== Aldo-keto reductase family 1 member B1 (Akr1b1), Cricetulus griseus [G3HH30] ==

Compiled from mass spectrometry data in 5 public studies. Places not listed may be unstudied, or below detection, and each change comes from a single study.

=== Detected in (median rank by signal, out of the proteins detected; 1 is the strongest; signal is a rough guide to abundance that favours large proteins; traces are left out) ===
- CHO-K1 cells: rank 200 of 3700 (4 studies, 140 to 350)
- CHO-K1GS cells: rank 630 of 4700 (1 study)

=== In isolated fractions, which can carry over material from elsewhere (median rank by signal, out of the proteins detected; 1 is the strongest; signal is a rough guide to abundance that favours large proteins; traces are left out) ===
- CHO cells, culture medium: rank 57 of 1400 (1 study)

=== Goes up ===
- stationary phase (168 h) vs exponential growth phase (96 h) [non-antibody-producing CHO-K1GS cells grown in shake-flask culture]: 1.5-fold (n=4)

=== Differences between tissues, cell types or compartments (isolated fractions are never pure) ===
- small extracellular vesicles vs soluble host cell protein, late death phase [Cricetulus griseus CHO-K1 cells]: 5.9-fold lower (n=2)